## SSHG_02403 (ECF sigma factor) in Streptomyces albus

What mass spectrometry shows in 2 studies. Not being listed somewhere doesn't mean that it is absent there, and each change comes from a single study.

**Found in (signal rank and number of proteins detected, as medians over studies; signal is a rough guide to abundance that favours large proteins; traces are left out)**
• cultured cells; #1500 of 2200 (1 study)

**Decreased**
• 1 copy of CYP119 vs control strain without CYP119 — Streptomyces albus cultures grown in test tubes for 1 day — quantified only in No CYP119 (n=6)
• 3 copies of CYP119 vs control strain without CYP119 — Streptomyces albus cultures grown in test tubes for 1 day — quantified only in No CYP119 (n=6)